RNA binding motif protein 42 (RBM42), Chlorocebus sabaeus [A0A0D9QWM1]

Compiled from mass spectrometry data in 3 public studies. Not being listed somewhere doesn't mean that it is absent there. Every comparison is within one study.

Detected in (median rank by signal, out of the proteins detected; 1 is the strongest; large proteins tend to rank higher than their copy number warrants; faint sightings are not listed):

- COS-7 cells; #1500 of 7900 (1 study)
- Vero E6 cells; #2800 of 5100 (2 studies, 2400 to 3100)
- Vero E6 cells (Chlorocebus sabaeus with Severe acute respiratory syndrome coronavirus 2); #3400 of 6100 (1 study)